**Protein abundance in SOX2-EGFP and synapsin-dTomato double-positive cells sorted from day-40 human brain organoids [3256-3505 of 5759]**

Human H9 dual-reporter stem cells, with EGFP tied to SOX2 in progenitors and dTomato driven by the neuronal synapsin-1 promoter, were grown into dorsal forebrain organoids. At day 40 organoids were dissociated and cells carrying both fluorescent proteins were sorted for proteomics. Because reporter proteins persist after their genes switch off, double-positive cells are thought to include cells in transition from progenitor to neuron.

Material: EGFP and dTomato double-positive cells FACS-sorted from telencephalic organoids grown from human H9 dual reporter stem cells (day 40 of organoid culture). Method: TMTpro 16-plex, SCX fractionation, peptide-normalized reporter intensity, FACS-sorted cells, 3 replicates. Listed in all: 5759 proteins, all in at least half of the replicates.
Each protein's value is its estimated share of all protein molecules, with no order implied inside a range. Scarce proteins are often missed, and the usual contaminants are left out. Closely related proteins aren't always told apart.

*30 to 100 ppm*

| Gene name | Protein id | Protein |
| --- | --- | --- |
| ABHD11 | Q8NFV4 | sn-1-specific diacylglycerol lipase ABHD11 |
| ABR | Q12979 | Active breakpoint cluster region-related protein |
| ACACA | Q13085 | Acetyl-CoA carboxylase 1 |
| ACSF2 | Q96CM8 | Medium-chain acyl-CoA ligase ACSF2, mitochondrial |
| ADA | P00813 | Adenosine deaminase |
| AFF4 | Q9UHB7 | AF4/FMR2 family member 4 |
| AGPAT3 | Q9NRZ7 | 1-acyl-sn-glycerol-3-phosphate acyltransferase gamma |
| AGPAT5 | Q9NUQ2 | 1-acyl-sn-glycerol-3-phosphate acyltransferase epsilon |
| AHCTF1 | Q8WYP5 | Protein ELYS |
| AHCYL2 | Q96HN2 | Adenosylhomocysteinase 3 |
| ALG2 | Q9H553 | Alpha-1,3/1,6-mannosyltransferase ALG2 |
| AMDHD2 | Q9Y303 | N-acetylglucosamine-6-phosphate deacetylase |
| ANKRD17 | O75179 | Ankyrin repeat domain-containing protein 17 |
| ANKRD28 | O15084 | Serine/threonine-protein phosphatase 6 regulatory ankyrin repeat subunit A |
| AP4S1 | Q9Y587 | AP-4 complex subunit sigma-1 |
| APP | P05067 | Amyloid-beta precursor protein |
| ARHGEF12 | Q9NZN5 | Rho guanine nucleotide exchange factor 12 |
| ARIH2 | O95376 | E3 ubiquitin-protein ligase ARIH2 |
| ARMCX2 | Q7L311 | Armadillo repeat-containing X-linked protein 2 |
| BAG4 | O95429 | BAG family molecular chaperone regulator 4 |
| BCR | P11274 | Breakpoint cluster region protein |
| BLOC1S5 | Q8TDH9 | Biogenesis of lysosome-related organelles complex 1 subunit 5 |
| BNIP1 | Q12981 | Vesicle transport protein SEC20 |
| BUD23 | O43709 | 18S rRNA (guanine-N(7))-methyltransferase |
| BYSL | Q13895 | Bystin |
| C5orf22 | Q49AR2 | UPF0489 protein C5orf22 |
| CAMK1 | Q14012 | Calcium/calmodulin-dependent protein kinase type 1 |
| CAMSAP2 | Q08AD1 | Calmodulin-regulated spectrin-associated protein 2 |
| CCDC9 | Q9Y3X0 | Coiled-coil domain-containing protein 9 |
| CDH2 | P19022 | Cadherin-2 |
| CEBPZ | Q03701 | CCAAT/enhancer-binding protein zeta |
| CELF4 | Q9BZC1 | CUGBP Elav-like family member 4 |
| CENPM | Q9NSP4 | Centromere protein M |
| CHRAC1 | Q9NRG0 | Chromatin accessibility complex protein 1 |
| CHRDL1 | Q9BU40 | Chordin-like protein 1 |
| CLASRP | Q8N2M8 | CLK4-associating serine/arginine rich protein |
| CLK1 | P49759 | Dual specificity protein kinase CLK1 |
| CLPTM1 | O96005 | Putative lipid scramblase CLPTM1 |
| CMTR1 | Q8N1G2 | Cap-specific mRNA (nucleoside-2'-O-)-methyltransferase 1 |
| CNOT7 | Q9UIV1 | CCR4-NOT transcription complex subunit 7 |
| CNTFR | P26992 | Ciliary neurotrophic factor receptor subunit alpha |
| COG6 | Q9Y2V7 | Conserved oligomeric Golgi complex subunit 6 |
| COG7 | P83436 | Conserved oligomeric Golgi complex subunit 7 |
| COMMD9 | Q9P000 | COMM domain-containing protein 9 |
| COQ9 | O75208 | Ubiquinone biosynthesis protein COQ9, mitochondrial |
| CRBN | Q96SW2 | Protein cereblon |
| CRTAP | O75718 | Cartilage-associated protein |
| CRYL1 | Q9Y2S2 | Lambda-crystallin homolog |
| CUL4A | Q13619 | Cullin-4A |
| CUX1 | P39880 | Homeobox protein cut-like 1 |
| CXorf38 | Q8TB03 | Uncharacterized protein CXorf38 |
| CYBC1 | Q9BQA9 | Cytochrome b-245 chaperone 1 |
| CYFIP2 | Q96F07 | Cytoplasmic FMR1-interacting protein 2 |
| DDX27 | Q96GQ7 | Probable ATP-dependent RNA helicase DDX27 |
| DDX54 | Q8TDD1 | ATP-dependent RNA helicase DDX54 |
| DDX56 | Q9NY93 | Probable ATP-dependent RNA helicase DDX56 |
| DIRAS1 | O95057 | GTP-binding protein Di-Ras1 |
| DIS3L2 | Q8IYB7 | DIS3-like exonuclease 2 |
| DNTTIP2 | Q5QJE6 | Deoxynucleotidyltransferase terminal-interacting protein 2 |
| DOHH | Q9BU89 | Deoxyhypusine hydroxylase |
| DPCD | Q9BVM2 | Protein DPCD |
| DPY19L1 | Q2PZI1 | Protein C-mannosyl-transferase DPY19L1 |
| DPY19L3 | Q6ZPD9 | Protein C-mannosyl-transferase DPY19L3 |
| DUS3L | Q96G46 | tRNA-dihydrouridine(47) synthase [NAD(P)(+)]-like |
| ECPAS | Q5VYK3 | Proteasome adapter and scaffold protein ECM29 |
| EFNB1 | P98172 | Ephrin-B1 |
| EIF2B5 | Q13144 | Translation initiation factor eIF2B subunit epsilon |
| EIF4G3 | O43432 | Eukaryotic translation initiation factor 4 gamma 3 |
| ELMO2 | Q96JJ3 | Engulfment and cell motility protein 2 |
| EMC1 | Q8N766 | ER membrane protein complex subunit 1 |
| ERCC1 | P07992 | DNA excision repair protein ERCC-1 |
| ERCC2 | P18074 | General transcription and DNA repair factor IIH helicase subunit XPD |
| ESYT1 | Q9BSJ8 | Extended synaptotagmin-1 |
| EVI5L | Q96CN4 | EVI5-like protein |
| EXD2 | Q9NVH0 | Exonuclease 3'-5' domain-containing protein 2 |
| EXOG | Q9Y2C4 | Nuclease EXOG, mitochondrial |
| FARP1 | Q9Y4F1 | FERM, ARHGEF and pleckstrin domain-containing protein 1 |
| FBXO22 | Q8NEZ5 | F-box only protein 22 |
| FLAD1 | Q8NFF5 | FAD synthase |
| FLII | Q13045 | Protein flightless-1 homolog |
| FMNL2 | Q96PY5 | Formin-like protein 2 |
| GADD45GIP1 | Q8TAE8 | Large ribosomal subunit protein mL64 |
| GDAP2 | Q9NXN4 | Ganglioside-induced differentiation-associated protein 2 |
| GLIPR2 | Q9H4G4 | Golgi-associated plant pathogenesis-related protein 1 |
| GLMN | Q92990 | Glomulin |
| GLS | O94925 | Glutaminase kidney isoform, mitochondrial |
| GLT8D1 | Q68CQ7 | Glycosyltransferase 8 domain-containing protein 1 |
| GNB4 | Q9HAV0 | Guanine nucleotide-binding protein subunit beta-4 |
| GOLGA3 | Q08378 | Golgin subfamily A member 3 |
| GPAA1 | O43292 | GPI-anchor transamidase component GPAA1 |
| GRPEL2 | Q8TAA5 | GrpE protein homolog 2, mitochondrial |
| HAX1 | O00165 | HCLS1-associated protein X-1 |
| HEATR3 | Q7Z4Q2 | HEAT repeat-containing protein 3 |
| HIBADH | P31937 | 3-hydroxyisobutyrate dehydrogenase, mitochondrial |
| HSF1 | Q00613 | Heat shock factor protein 1 |
| IGFBP5 | P24593 | Insulin-like growth factor-binding protein 5 |
| IMP4 | Q96G21 | U3 small nucleolar ribonucleoprotein protein IMP4 |
| INPP5F | Q9Y2H2 | Phosphatidylinositide phosphatase SAC2 |
| INTS12 | Q96CB8 | Integrator complex subunit 12 |
| IP6K1 | Q92551 | Inositol hexakisphosphate kinase 1 |
| IQGAP2 | Q13576 | Ras GTPase-activating-like protein IQGAP2 |
| JMJD6 | Q6NYC1 | Bifunctional arginine demethylase and lysyl-hydroxylase JMJD6 |
| KCNAB2 | Q13303 | Voltage-gated potassium channel subunit beta-2 |
| KDM4A | O75164 | Lysine-specific demethylase 4A |
| KDM4B | O94953 | Lysine-specific demethylase 4B |
| KDM5C | P41229 | Lysine-specific demethylase 5C |
| KIDINS220 | Q9ULH0 | Kinase D-interacting substrate of 220 kDa |
| KIF3B | O15066 | Kinesin-like protein KIF3B |
| KIF5A | Q12840 | Kinesin heavy chain isoform 5A |
| LAMA1 | P25391 | Laminin subunit alpha-1 |
| LIMS1 | P48059 | LIM and senescent cell antigen-like-containing domain protein 1 |
| LSG1 | Q9H089 | Large subunit GTPase 1 homolog |
| MAPKAPK2 | P49137 | MAP kinase-activated protein kinase 2 |
| MEAK7 | Q6P9B6 | MTOR-associated protein MEAK7 |
| MED31 | Q9Y3C7 | Mediator of RNA polymerase II transcription subunit 31 |
| MED4 | Q9NPJ6 | Mediator of RNA polymerase II transcription subunit 4 |
| MED6 | O75586 | Mediator of RNA polymerase II transcription subunit 6 |
| MED8 | Q96G25 | Mediator of RNA polymerase II transcription subunit 8 |
| MGMT | P16455 | Methylated-DNA--protein-cysteine methyltransferase |
| MLLT3 | P42568 | Protein AF-9 |
| MLST8 | Q9BVC4 | Target of rapamycin complex subunit LST8 |
| MLX | Q9UH92 | Max-like protein X |
| MORC3 | Q14149 | MORC family CW-type zinc finger protein 3 |
| MPHOSPH8 | Q99549 | M-phase phosphoprotein 8 |
| MPRIP | Q6WCQ1 | Myosin phosphatase Rho-interacting protein |
| MRPL10 | Q7Z7H8 | Large ribosomal subunit protein uL10m |
| MRPL2 | Q5T653 | Large ribosomal subunit protein uL2m |
| MRPL20 | Q9BYC9 | Large ribosomal subunit protein bL20m |
| MRPL45 | Q9BRJ2 | Large ribosomal subunit protein mL45 |
| MSANTD2 | Q6P1R3 | Myb/SANT-like DNA-binding domain-containing protein 2 |
| MSRA | Q9UJ68 | Mitochondrial peptide methionine sulfoxide reductase |
| MTHFR | P42898 | Methylenetetrahydrofolate reductase (NADPH) |
| MTRES1 | Q9P0P8 | Mitochondrial transcription rescue factor 1 |
| NAPRT | Q6XQN6 | Nicotinate phosphoribosyltransferase |
| NARF | Q9UHQ1 | Nuclear prelamin A recognition factor |
| NBAS | A2RRP1 | NBAS subunit of NRZ tethering complex |
| NCAPD2 | Q15021 | Condensin complex subunit 1 |
| NDUFAF3 | Q9BU61 | NADH dehydrogenase [ubiquinone] 1 alpha subcomplex assembly factor 3 |
| NEFL | P07196 | Neurofilament light polypeptide |
| NEUROD2 | Q15784 | Neurogenic differentiation factor 2 |
| NMD3 | Q96D46 | 60S ribosomal export protein NMD3 |
| NMNAT1 | Q9HAN9 | Nicotinamide/nicotinic acid mononucleotide adenylyltransferase 1 |
| NOC4L | Q9BVI4 | Nucleolar complex protein 4 homolog |
| NOP9 | Q86U38 | Nucleolar protein 9 |
| NTHL1 | P78549 | Endonuclease III-like protein 1 |
| NUDCD1 | Q96RS6 | NudC domain-containing protein 1 |
| NUP188 | Q5SRE5 | Nucleoporin NUP188 |
| OGFOD1 | Q8N543 | Prolyl 3-hydroxylase OGFOD1 |
| OSBPL9 | Q96SU4 | Oxysterol-binding protein-related protein 9 |
| PARP2 | Q9UGN5 | Poly [ADP-ribose] polymerase 2 |
| PAXBP1 | Q9Y5B6 | PAX3- and PAX7-binding protein 1 |
| PCBP3 | P57721 | Poly(rC)-binding protein 3 |
| PCBP4 | P57723 | Poly(rC)-binding protein 4 |
| PDCD11 | Q14690 | Protein RRP5 homolog |
| PDK3 | Q15120 | [Pyruvate dehydrogenase (acetyl-transferring)] kinase isozyme 3, mitochondrial |
| PEX5 | P50542 | Peroxisomal targeting signal 1 receptor |
| PHF10 | Q8WUB8 | PHD finger protein 10 |
| PHF20L1 | A8MW92 | PHD finger protein 20-like protein 1 |
| PIP5K1C | O60331 | Phosphatidylinositol 4-phosphate 5-kinase type-1 gamma |
| PIR | O00625 | Pirin |
| PJA1 | Q8NG27 | E3 ubiquitin-protein ligase Praja-1 |
| POGK | Q9P215 | Pogo transposable element with KRAB domain |
| POLD3 | Q15054 | DNA polymerase delta subunit 3 |
| POU3F3 | P20264 | POU domain, class 3, transcription factor 3 |
| PPFIA3 | O75145 | Liprin-alpha-3 |
| PRKAA1 | Q13131 | 5'-AMP-activated protein kinase catalytic subunit alpha-1 |
| PRKX | P51817 | cAMP-dependent protein kinase catalytic subunit PRKX |
| PRRC2A | P48634 | Protein PRRC2A |
| PTPN12 | Q05209 | Tyrosine-protein phosphatase non-receptor type 12 |
| PUM2 | Q8TB72 | Pumilio homolog 2 |
| PUS7 | Q96PZ0 | Pseudouridylate synthase 7 homolog |
| PYGL | P06737 | Glycogen phosphorylase, liver form |
| RAB28 | P51157 | Ras-related protein Rab-28 |
| RABL2B | Q9UNT1 | Rab-like protein 2B |
| RAI14 | Q9P0K7 | Ankycorbin |
| RAP2A | P10114 | Ras-related protein Rap-2a |
| RAVER1 | Q8IY67 | Ribonucleoprotein PTB-binding 1 |
| RBMXL1 | Q96E39 | RNA binding motif protein, X-linked-like-1 |
| RETREG3 | Q86VR2 | Reticulophagy regulator 3 |
| RFC1 | P35251 | Replication factor C subunit 1 |
| RFX3 | P48380 | Transcription factor RFX3 |
| RHOC | P08134 | Rho-related GTP-binding protein RhoC |
| RNF114 | Q9Y508 | E3 ubiquitin-protein ligase RNF114 |
| RP2 | O75695 | Protein XRP2 |
| RPS6KB1 | P23443 | Ribosomal protein S6 kinase beta-1 |
| RRP9 | O43818 | U3 small nucleolar RNA-interacting protein 2 |
| RTL8A | Q9BWD3 | Retrotransposon Gag-like protein 8A |
| RXRB | P28702 | Retinoic acid receptor RXR-beta |
| SEL1L | Q9UBV2 | Protein sel-1 homolog 1 |
| SELENON | Q9NZV5 | Selenoprotein N |
| SETDB1 | Q15047 | Histone-lysine N-methyltransferase SETDB1 |
| SFSWAP | Q12872 | Splicing factor, suppressor of white-apricot homolog |
| SGSH | P51688 | N-sulphoglucosamine sulphohydrolase |
| SIRT3 | Q9NTG7 | NAD-dependent protein deacetylase sirtuin-3, mitochondrial |
| SLC27A1 | Q6PCB7 | Long-chain fatty acid transport protein 1 |
| SLC27A4 | Q6P1M0 | Long-chain fatty acid transport protein 4 |
| SLX9 | Q9NSI2 | Ribosome biogenesis protein SLX9 homolog |
| SMYD5 | Q6GMV2 | Protein-lysine N-trimethyltransferase SMYD5 |
| SPATA33 | Q96N06 | Spermatogenesis-associated protein 33 |
| SPC24 | Q8NBT2 | Kinetochore protein Spc24 |
| SPEN | Q96T58 | Msx2-interacting protein |
| SPG21 | Q9NZD8 | Maspardin |
| SRCAP | Q6ZRS2 | Helicase SRCAP |
| SRPRA | P08240 | Signal recognition particle receptor subunit alpha |
| SSTR2 | P30874 | Somatostatin receptor type 2 |
| STAM2 | O75886 | Signal transducing adapter molecule 2 |
| STAMBP | O95630 | STAM-binding protein |
| STRN4 | Q9NRL3 | Striatin-4 |
| SWAP70 | Q9UH65 | Switch-associated protein 70 |
| SYNRG | Q9UMZ2 | Synergin gamma |
| TAF6 | P49848 | Transcription initiation factor TFIID subunit 6 |
| TARS2 | Q9BW92 | Threonine--tRNA ligase, mitochondrial |
| TCEAL5 | Q5H9L2 | Transcription elongation factor A protein-like 5 |
| TDP1 | Q9NUW8 | Tyrosyl-DNA phosphodiesterase 1 |
| TDRD3 | Q9H7E2 | Tudor domain-containing protein 3 |
| TGFBRAP1 | Q8WUH2 | Transforming growth factor-beta receptor-associated protein 1 |
| THUMPD3 | Q9BV44 | tRNA (guanine(6)-N(2))-methyltransferase THUMP3 |
| TIMMDC1 | Q9NPL8 | Complex I assembly factor TIMMDC1, mitochondrial |
| TJP1 | Q07157 | Tight junction protein 1 |
| TLE3 | Q04726 | Transducin-like enhancer protein 3 |
| TLN1 | Q9Y490 | Talin-1 |
| TOE1 | Q96GM8 | Target of EGR1 protein 1 |
| TRAF2 | Q12933 | TNF receptor-associated factor 2 |
| TRIM26 | Q12899 | Tripartite motif-containing protein 26 |
| TRIP10 | Q15642 | Cdc42-interacting protein 4 |
| UBE2S | Q16763 | Ubiquitin-conjugating enzyme E2 S |
| UPF2 | Q9HAU5 | Regulator of nonsense transcripts 2 |
| USE1 | Q9NZ43 | Vesicle transport protein USE1 |
| USP24 | Q9UPU5 | Ubiquitin carboxyl-terminal hydrolase 24 |
| UTP15 | Q8TED0 | U3 small nucleolar RNA-associated protein 15 homolog |
| UTP18 | Q9Y5J1 | U3 small nucleolar RNA-associated protein 18 homolog |
| UTP6 | Q9NYH9 | U3 small nucleolar RNA-associated protein 6 homolog |
| VIPAS39 | Q9H9C1 | Spermatogenesis-defective protein 39 homolog |
| VMA12 | Q8N511 | Vacuolar ATPase assembly protein VMA12 |
| VMP1 | Q96GC9 | Vacuole membrane protein 1 |
| VPS52 | Q8N1B4 | Vacuolar protein sorting-associated protein 52 homolog |
| VSNL1 | P62760 | Visinin-like protein 1 |
| VSTM2L | Q96N03 | V-set and transmembrane domain-containing protein 2-like protein |
| WBP4 | O75554 | WW domain-binding protein 4 |
| XPC | Q01831 | DNA repair protein complementing XP-C cells |
| YARS2 | Q9Y2Z4 | Tyrosine--tRNA ligase, mitochondrial |
| YIPF4 | Q9BSR8 | Protein YIPF4 |
| ZC3HAV1L | Q96H79 | Zinc finger CCCH-type antiviral protein 1-like |
| ZKSCAN1 | P17029 | Zinc finger protein with KRAB and SCAN domains 1 |
| ZMYND11 | Q15326 | Zinc finger MYND domain-containing protein 11 |
| ZNF219 | Q9P2Y4 | Zinc finger protein 219 |
| ZNF451 | Q9Y4E5 | E3 SUMO-protein ligase ZNF451 |
| ZNF532 | Q9HCE3 | Zinc finger protein 532 |
| ZNF768 | Q9H5H4 | Zinc finger protein 768 |
| ZRSR2 | Q15696 | U2 small nuclear ribonucleoprotein auxiliary factor 35 kDa subunit-related protein 2 |